Fecal metabolites of gnotobiotic Swiss Webster mice mono-colonized with Citrobacter portucalensis (reversed-phase, negative ion mode)

Germ-free male Swiss Webster mice were colonized with a single gut strain of Citrobacter portucalensis, a facultatively anaerobic enterobacterium, and feces were collected nine days later on standard chow. Metabolites were assigned by matching retention time and mass to a library of authentic standards.

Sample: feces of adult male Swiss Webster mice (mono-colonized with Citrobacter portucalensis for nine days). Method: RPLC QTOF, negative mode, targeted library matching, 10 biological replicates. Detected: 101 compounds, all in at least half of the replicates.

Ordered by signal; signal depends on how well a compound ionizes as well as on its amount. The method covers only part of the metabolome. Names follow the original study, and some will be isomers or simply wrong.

- Linoleic acid
- Palmitic acid
- Taurocholic acid
- Methyl beta-galactoside
- Stachyose
- Gluconic acid
- Citric acid or Isocitric acid
- Tryptophan
- Arabinose | found in 5 of 10
- Phenylalanine
- Methylmalonic acid or Succinic acid
- Malic acid
- Taurochenodeoxycholic acid
- N-Acetylmethionine
- Norvaline | found in 5 of 10
- Pentose | found in 5 of 10
- Tauroursodeoxycholic acid
- Arginine
- Pentadecanoic acid | found in 5 of 10
- Retinoic acid
- Hydroxyglutaric acid or Citramalic acid
- 1,6-Anhydroglucose
- Hexose | found in 5 of 10
- Fumaric acid or Maleic acid
- Aspartic acid
- Histidine
- Glutamic acid
- Proline | found in 5 of 10
- 4-Pyridoxic acid
- Indolelactic acid
- Arabitol or Xylitol
- Lactic acid | found in 5 of 10
- Methylmaleic acid or Itaconic acid
- Lysine | found in 5 of 10
- Ornithine
- 3-Phenyllactic acid
- Glutamine | found in 5 of 10
- 3-Ureidopropionic acid or Asparagine or Glycyl-glycine
- Tricarballylic acid | found in 5 of 10
- 6-Hydroxynicotinic acid | found in 5 of 10
- Pyroglutamic acid
- Aconitic acid | found in 5 of 10
- 2-Hydroxy-3-methylpentanoic acid or 2-Hydroxy-4-methylpentanoic acid
- Allantoin
- Homovanillic acid sulfate
- Glucuronic acid
- Taurine | found in 5 of 10
- Isethionic acid
- N-Acetylneuraminic acid
- 2-Oxoglutaric acid
- Tyrosine | found in 5 of 10
- N-Acetylglutamic acid
- Diacetyl | found in 5 of 10
- 3-Sulfinoalanine | found in 5 of 10
- Galactitol or Mannitol
- Serine
- Cystathionine | found in 5 of 10
- Inosine
- Pyruvic acid | found in 5 of 10
- Ascorbic acid or Glucuronolactone | found in 5 of 10
- Malonic acid
- 4-Aminobutyric acid
- Glyceric acid
- Xanthine | found in 5 of 10
- Allothreonine or Homoserine | found in 5 of 10
- Uric acid | found in 5 of 10
- 4-Methylvaleric acid
- Quinic acid | found in 5 of 10
- 2-Isopropylmalic acid
- 2-Oxoadipic acid
- 2-Deoxyglucose | found in 5 of 10
- Maleamic acid
- Aspartyl-phenylalanine | found in 5 of 10
- Androsterone | found in 5 of 10
- 8-Hydroxyquinoline or Indole-3-carboxaldehyde | found in 5 of 10
- 5-Hydroxymethyl-2-furancarboxylic acid
- Ophthalmic acid | found in 5 of 10
- N-Acetylmuramic acid | found in 5 of 10
- Disaccharide | found in 5 of 10
- O-Succinylhomoserine | found in 5 of 10
- N-Acetyltryptophan | found in 5 of 10
- Uracil | found in 5 of 10
- N-Acetylaspartic acid | found in 5 of 10
- Galactaric acid or Saccharic acid
- Phenylacetylglutamine | found in 5 of 10
- Ferulic acid | found in 5 of 10
- 4-Hydroxybenzaldehyde | found in 5 of 10
- Thymine | found in 5 of 10
- N-Acetylphenylalanine | found in 5 of 10
- 2-Hydroxybutyric acid or 3-Hydroxybutyric acid or 3-Hydroxyisobutyric acid | found in 5 of 10
- Aminoadipic acid or N-Methylglutamic acid | found in 5 of 10
- 3,4-Dihydroxymandelic acid | found in 5 of 10
- Octanoic acid | found in 5 of 10
- Cysteine | found in 5 of 10
- Erythritol or Threitol | found in 5 of 10
- 3-Methylglutaconic acid | found in 5 of 10
- 5-Sulfosalicylic acid | found in 5 of 10
- Phytic acid | found in 5 of 10
- 3-Hydroxyanthranilic acid | found in 5 of 10
- Uridine | found in 5 of 10
- Thymidine | found in 5 of 10

Chow-derived fatty acids lead the list, followed by taurine-conjugated bile acids, the plant sugar stachyose and methyl beta-galactoside. Succinic acid (not separable here from methylmalonic acid) and malic acid are fairly prominent, in line with the fermentative metabolism of enterobacteria. The ten replicates exceed the three to eight mice per group, so some are repeat samples from the same animals.